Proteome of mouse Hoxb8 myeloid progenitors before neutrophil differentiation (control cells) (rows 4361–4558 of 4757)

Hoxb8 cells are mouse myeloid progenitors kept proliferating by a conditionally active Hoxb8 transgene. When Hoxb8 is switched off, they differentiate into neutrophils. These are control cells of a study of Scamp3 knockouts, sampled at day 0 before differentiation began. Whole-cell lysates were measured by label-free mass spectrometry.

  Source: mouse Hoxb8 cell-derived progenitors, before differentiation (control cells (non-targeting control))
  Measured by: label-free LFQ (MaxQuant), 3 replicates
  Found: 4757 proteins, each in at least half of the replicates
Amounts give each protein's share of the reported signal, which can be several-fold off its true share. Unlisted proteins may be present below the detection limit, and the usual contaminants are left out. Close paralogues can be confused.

Dual specificity mitogen-activated protein kinase kinase 6 (Map2k6): 12 ppm, found in 2 of 3; General transcription and DNA repair factor IIH helicase subunit XPD (Ercc2): 12 ppm; Glutamate rich 1 (Erich1): 12 ppm; S-adenosyl-L-methionine-dependent tRNA 4-demethylwyosine synthase TYW1 (Tyw1): 12 ppm, found in 2 of 3; COX assembly mitochondrial protein homolog (Cmc1): 12 ppm, found in 2 of 3; mRNA decay activator protein ZFP36L2 (Zfp36l2): 12 ppm, found in 2 of 3; Smoothelin (Smtn): 12 ppm; Target of rapamycin complex subunit LST8 (Mlst8): 12 ppm; Ubiquitin-conjugating enzyme E2 H (Ube2h): 12 ppm, found in 2 of 3; Synaptonemal complex central element protein 2 (Syce2): 12 ppm; Tetratricopeptide repeat protein 39C (Ttc39c): 12 ppm; TGF-beta-activated kinase 1 and MAP3K7-binding protein 2 (Tab2): 12 ppm; Cell death regulator Aven (Aven): 12 ppm; Leupaxin (Lpxn): 12 ppm; Syntaxin-3 (Stx3): 12 ppm; Cytohesin-1 (Cyth1): 12 ppm; Zinc finger protein 106 (Znf106): 12 ppm; Semaphorin-4A (Sema4a): 12 ppm; WD repeat domain phosphoinositide-interacting protein 3 (Wdr45b): 12 ppm, found in 2 of 3; Tumor necrosis factor alpha-induced protein 2 (Tnfaip2): 12 ppm, found in 2 of 3; GPALPP motifs-containing protein 1 (Gpalpp1): 12 ppm, found in 2 of 3.
Adrenocortical dysplasia protein (Acd): 12 ppm; Genetic suppressor element 1 (Gse1): 12 ppm, found in 2 of 3; WD repeat-containing protein 81 (Wdr81): 12 ppm, found in 2 of 3; Poliovirus receptor (Pvr): 12 ppm, found in 2 of 3; Cilia- and flagella-associated protein 36 (Cfap36): 12 ppm; Sarcolemmal membrane-associated protein (Slmap): 12 ppm; 5-cytosine rRNA methyltransferase NSUN4 (Nsun4): 12 ppm, found in 2 of 3; HCLS1-associated protein X-1 (Hax1): 12 ppm; E3 ubiquitin-protein ligase ARIH2 (Arih2): 12 ppm; Cleavage stimulation factor subunit 2 tau variant (Cstf2t): 12 ppm; SOSS complex subunit C (Inip): 12 ppm, found in 2 of 3; Biogenesis of lysosome-related organelles complex 1 subunit 3 (Bloc1s3): 12 ppm; Phosphatidylinositol 4-kinase type 2-alpha (Pi4k2a): 12 ppm; T-cell immunomodulatory protein (Itfg1): 12 ppm; Protein mono-ADP-ribosyltransferase PARP3 (Parp3): 12 ppm; Mid1-interacting protein 1 (Mid1ip1): 12 ppm, found in 2 of 3; Mitogen-activated protein kinase kinase kinase 4 (Map3k4): 12 ppm; G2 and S phase-expressed protein 1 (Gtse1): 12 ppm; Arf-GAP with GTPase, ANK repeat and PH domain-containing protein 3 (Agap3): 12 ppm, found in 2 of 3; Rho GTPase-activating protein 26 (Arhgap26): 12 ppm; Lon protease homolog 2, peroxisomal (Lonp2): 12 ppm.
Kinase suppressor of Ras 1 (Ksr1): 12 ppm, found in 2 of 3; Receptor-type tyrosine-protein kinase FLT3 (Flt3): 12 ppm; Rho guanine nucleotide exchange factor TIAM1 (Tiam1): 12 ppm; Phosphatidylinositol 4-phosphate 3-kinase C2 domain-containing subunit alpha (Pik3c2a): 12 ppm; GrpE protein homolog 2, mitochondrial (Grpel2): 12 ppm; Flotillin-2 (Flot2): 12 ppm; GPN-loop GTPase 3 (Gpn3): 12 ppm, found in 2 of 3; Polyprenal reductase (Srd5a3): 12 ppm; Centromere protein H (Cenph): 11 ppm; Dynein axonemal assembly factor 10 (Dnaaf10): 11 ppm, found in 2 of 3; Leucine-rich repeat-containing protein 20 (Lrrc20): 11 ppm; DNA polymerase epsilon catalytic subunit A (Pole): 11 ppm; ATP synthase subunit s, mitochondrial (Dmac2l): 11 ppm; Zinc finger protein 771 (Znf771): 11 ppm, found in 2 of 3; ADP-ribosylation factor-like protein 6-interacting protein 6 (Arl6ip6): 11 ppm, found in 2 of 3; E3 ubiquitin-protein ligase RNF25 (Rnf25): 11 ppm; Malonyl-CoA-acyl carrier protein transacylase, mitochondrial (Mcat): 11 ppm, found in 2 of 3; Retinol dehydrogenase 13 (Rdh13): 11 ppm; DNA repair and recombination protein RAD54-like (Rad54l): 11 ppm, found in 2 of 3; NHL repeat-containing protein 3 (Nhlrc3): 11 ppm; Membrane-associated guanylate kinase, WW and PDZ domain-containing protein 3 (Magi3): 11 ppm.
HEAT repeat-containing protein 5A (Heatr5a): 11 ppm, found in 2 of 3; CXXC-type zinc finger protein 1 (Cxxc1): 11 ppm; ADP-ribosylation factor GTPase-activating protein 3 (Arfgap3): 11 ppm; ERO1-like protein beta (Ero1b): 11 ppm; Palmitoyltransferase ZDHHC13 (Zdhhc13): 11 ppm, found in 2 of 3; Nonsense-mediated mRNA decay factor SMG7 (Smg7): 11 ppm; Lipopolysaccharide-binding protein (Lbp): 11 ppm; Triacylglycerol hydrolase DDHD2 (Ddhd2): 11 ppm, found in 2 of 3; Molybdenum cofactor biosynthesis protein 1 (Mocs1): 11 ppm, found in 2 of 3; Cancer-related nucleoside-triphosphatase homolog (Ntpcr): 11 ppm; Signal transducer and activator of transcription 2 (Stat2): 11 ppm; Protein Jumonji (Jarid2): 11 ppm; RNA-binding protein 45 (Rbm45): 11 ppm; Protein YIPF5 (Yipf5): 11 ppm; Activating signal cointegrator 1 complex subunit 3 (Ascc3): 11 ppm; Phospholipid-transporting ATPase (Atp8b4): 11 ppm; Death-associated protein 1 (Dap): 11 ppm, found in 2 of 3; Nucleoporin NUP42 (Nup42): 11 ppm; Inverted formin-2 (Inf2): 11 ppm; COMM domain-containing protein 6 (Commd6): 11 ppm; Properdin (Cfp): 11 ppm.
RING-box protein 2 (Rnf7): 11 ppm, found in 2 of 3; HAUS augmin-like complex subunit 7 (Haus7): 11 ppm, found in 2 of 3; Cotranscriptional regulator ARB2A (Arb2a): 11 ppm; Egl nine homolog 1 (Egln1): 11 ppm; Malonate--CoA ligase ACSF3, mitochondrial (Acsf3): 11 ppm, found in 2 of 3; Glucocorticoid receptor (Nr3c1): 11 ppm; 5-formyltetrahydrofolate cyclo-ligase (Mthfs): 11 ppm; IgE-binding protein (Iap): 11 ppm, found in 2 of 3; Pantothenate kinase 2, mitochondrial (Pank2): 11 ppm, found in 2 of 3; Nicotinamide/nicotinic acid mononucleotide adenylyltransferase 3 (Nmnat3): 11 ppm, found in 2 of 3; Mitotic checkpoint serine/threonine-protein kinase BUB1 (Bub1): 11 ppm, found in 2 of 3; Carnitine O-acetyltransferase (Crat): 11 ppm; Optineurin (Optn): 11 ppm; Mast cell protease 8 (Mcpt8): 11 ppm; Phosphopantothenate--cysteine ligase (Ppcs): 11 ppm; Male-specific lethal 1 homolog (Msl1): 11 ppm, found in 2 of 3; OTU domain-containing protein 7B (Otud7b): 11 ppm; Biotinidase (Btd): 11 ppm, found in 2 of 3; MAP/microtubule affinity-regulating kinase 3 (Mark3/Mark1): 11 ppm; RAB11-binding protein RELCH (Relch): 11 ppm, found in 2 of 3; Myeloid cell surface antigen CD33 (Cd33): 11 ppm, found in 2 of 3.
Trafficking protein particle complex subunit 1 (Trappc1): 11 ppm, found in 2 of 3; Cytokine receptor-like factor 2 (Crlf2): 11 ppm; Ribosomal protein S6 kinase alpha-4 (Rps6ka4): 11 ppm; Syndetin (Vps50): 11 ppm; Serine/threonine-protein kinase VRK3 (Vrk3): 11 ppm; Protein Niban 1 (Niban1): 11 ppm; Transcriptional adapter 1 (Tada1): 11 ppm, found in 2 of 3; ATP-dependent DNA helicase Q1 (Recql): 11 ppm; E3 ubiquitin-protein ligase RAD18 (Rad18): 11 ppm, found in 2 of 3; Ribonuclease 3 (Drosha): 11 ppm, found in 2 of 3; Taperin (Tprn): 11 ppm; Opioid growth factor receptor-like protein 1 (Ogfrl1): 11 ppm; Probable arginine--tRNA ligase, mitochondrial (Rars2): 11 ppm, found in 2 of 3; NLR family member X1 (Nlrx1): 11 ppm; Disheveled-associated activator of morphogenesis 1 (Daam1): 10 ppm; R3H domain containing 1 (R3hdm1): 10 ppm, found in 2 of 3; Thioredoxin reductase-like selenoprotein T (Selenot): 10 ppm; Uncharacterized protein KIAA1143 homolog (Q8K039): 10 ppm; Autophagy-related protein 101 (Atg101): 10 ppm; IQ motif containing GTPase activating protein 3 (Iqgap3): 10 ppm, found in 2 of 3; Ras GTPase-activating protein 2 (Rasa2): 10 ppm.
MAP kinase-interacting serine/threonine-protein kinase 1 (Mknk1): 10 ppm; Metastasis-associated protein MTA3 (Mta3): 10 ppm; Krev interaction trapped protein 1 (Krit1): 10 ppm; Glycerophosphocholine phosphodiesterase GPCPD1 (Gpcpd1): 10 ppm; Kinetochore-associated protein DSN1 homolog (Dsn1): 10 ppm; Biogenesis of lysosome-related organelles complex 1 subunit 4 (Bloc1s4): 10 ppm, found in 2 of 3; BEN domain-containing protein 3 (Bend3): 10 ppm; Thioredoxin domain-containing protein 11 (Txndc11): 10 ppm; Rho guanine nucleotide exchange factor 10-like protein (Arhgef10l): 10 ppm; Beta-1,3-galactosyltransferase 6 (B3galt6): 10 ppm; Protein diaphanous homolog 2 (Diaph2): 10 ppm; SHC SH2 domain-binding protein 1 (Shcbp1): 10 ppm; Glycosyltransferase 8 domain-containing protein 1 (Glt8d1): 10 ppm, found in 2 of 3; Neurogenic locus notch homolog protein 2 (Notch2): 10 ppm; Myotubularin-related protein 12 (Mtmr12): 10 ppm, found in 2 of 3; Ral GTPase-activating protein subunit alpha-1 (Ralgapa1): 10 ppm; Protein AF-10 (Mllt10): 10 ppm; TATA box-binding protein-like 1 (Tbpl1): 10 ppm, found in 2 of 3; PHD finger protein 14 (Phf14): 10 ppm; Laminin subunit gamma-1 (Lamc1): 10 ppm; ATP-binding cassette sub-family A member 2 (Abca2): 10 ppm, found in 2 of 3.
WD repeat-containing protein 91 (Wdr91): 10 ppm; Late secretory pathway protein AVL9 homolog (Avl9): 9.9 ppm, found in 2 of 3; Protein Spindly (Spdl1): 9.9 ppm; UMP-CMP kinase 2, mitochondrial (Cmpk2): 9.9 ppm; Periphilin-1 (Pphln1): 9.9 ppm, found in 2 of 3; Proline-rich AKT1 substrate 1 (Akt1s1): 9.9 ppm, found in 2 of 3; Lysocardiolipin acyltransferase 1 (Lclat1): 9.9 ppm, found in 2 of 3; Tyrosine-protein phosphatase non-receptor type 9 (Ptpn9): 9.9 ppm; Mediator of RNA polymerase II transcription subunit 12 (Med12): 9.9 ppm; Zinc finger protein 330 (Znf330): 9.8 ppm; Dual specificity protein kinase TTK (Ttk): 9.8 ppm; ADP-ribosylation factor-like protein 2-binding protein (Arl2bp): 9.8 ppm; Ubiquinol-cytochrome-c reductase complex assembly factor 3 (Uqcc3): 9.8 ppm, found in 2 of 3; Nonsense-mediated mRNA decay factor SMG5 (Smg5): 9.8 ppm; Protein unc-93 homolog B1 (Unc93b1): 9.8 ppm; Ubiquitin-like modifier-activating enzyme 7 (Uba7): 9.8 ppm; 1-acyl-sn-glycerol-3-phosphate acyltransferase beta (Agpat2): 9.7 ppm; 5'-nucleotidase (Nt5e): 9.7 ppm, found in 2 of 3; ArfGAP with dual PH domains 1 (Adap1): 9.7 ppm; RNA demethylase ALKBH5 (Alkbh5): 9.7 ppm, found in 2 of 3; TBC1 domain family member 1 (Tbc1d1): 9.6 ppm.
Dol-P-Man:Man(5)GlcNAc(2)-PP-Dol alpha-1,3-mannosyltransferase (Alg3): 9.6 ppm; Zinc finger protein Gfi-1 (Gfi1): 9.6 ppm, found in 2 of 3; Protein N-terminal asparagine amidohydrolase (Ntan1): 9.6 ppm; Anoctamin-10 (Ano10): 9.6 ppm, found in 2 of 3; DNA mismatch repair protein Msh3 (Msh3): 9.6 ppm; Neurofilament heavy polypeptide (Nefh): 9.5 ppm, found in 2 of 3; Transducin-like enhancer protein 1 (Tle1/Tle4): 9.5 ppm, found in 2 of 3; DIS3-like exonuclease 1 (Dis3l): 9.5 ppm; Cytochrome c oxidase assembly factor 6 homolog (Coa6): 9.5 ppm, found in 2 of 3; 4'-phosphopantetheine phosphatase (Pank4): 9.5 ppm; Vacuolar protein sorting-associated protein 37A (Vps37a): 9.5 ppm, found in 2 of 3; 2-(3-amino-3-carboxypropyl)histidine synthase subunit 1 (Dph1): 9.5 ppm; F-BAR domain only protein 2 (Fcho2): 9.5 ppm; YEATS domain-containing protein 2 (Yeats2): 9.4 ppm; Tetratricopeptide repeat domain 13 (Ttc13): 9.4 ppm, found in 2 of 3; THAP domain-containing protein 11 (Thap11): 9.4 ppm; UPF0461 protein C5orf24 homolog (Q80X32): 9.4 ppm; D-aminoacyl-tRNA deacylase 2 (Dtd2): 9.4 ppm, found in 2 of 3; Phosphatidylinositol 4-kinase type 2-beta (Pi4k2b): 9.4 ppm, found in 2 of 3; Rab5 GDP/GTP exchange factor (Rabgef1): 9.4 ppm; Histone-lysine N-methyltransferase 2D (Kmt2d): 9.4 ppm.
PHD finger protein 3 (Phf3): 9.3 ppm, found in 2 of 3; BMP-2-inducible protein kinase (Bmp2k): 9.3 ppm; Serine/threonine-protein kinase D2 (Prkd2): 9.3 ppm; Palmitoyl-protein thioesterase ABHD10, mitochondrial (Abhd10): 9.3 ppm, found in 2 of 3; Nucleolus and neural progenitor protein (Nepro): 9.3 ppm; Solute carrier family 12 member 6 (Slc12a6): 9.3 ppm; Centromere-associated protein E (Cenpe): 9.3 ppm; Protein ECT2 (Ect2): 9.3 ppm; Rho-related GTP-binding protein RhoB (Rhob): 9.2 ppm.